## ANXA6 – Annexin in Equus caballus

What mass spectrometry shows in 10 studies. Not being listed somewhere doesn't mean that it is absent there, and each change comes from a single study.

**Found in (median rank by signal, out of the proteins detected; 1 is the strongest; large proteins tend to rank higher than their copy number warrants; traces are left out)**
  right ventricle | #18 of 4600 (1 study)
  left atrium | #23 of 3100 (3 studies, 12 to 52)
  right atrium | #30 of 3900 (2 studies, 8 to 53)
  left ventricle | #44 of 3600 (2 studies, 38 to 49)
  myofibroblasts | #62 of 3200 (1 study)
  endometrium | #150 of 2000 (1 study)
  articular cartilage | #180 of 3000 (1 study)
  dental pulp | #100 of 880 (1 study)
  superficial digital flexor tendon | #340 of 4600 (1 study)
  deep digital flexor tendon | #330 of 3900 (1 study)
  common digital extensor tendon | #360 of 3800 (1 study)
  yolk sac fluid | #380 of 660 (1 study)

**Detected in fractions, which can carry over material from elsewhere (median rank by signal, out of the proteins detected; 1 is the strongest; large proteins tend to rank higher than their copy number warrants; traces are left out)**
  superficial digital flexor tendon, fascicles | #39 of 230 (1 study)
  superficial digital flexor tendon, interfascicular matrix | #52 of 370 (1 study)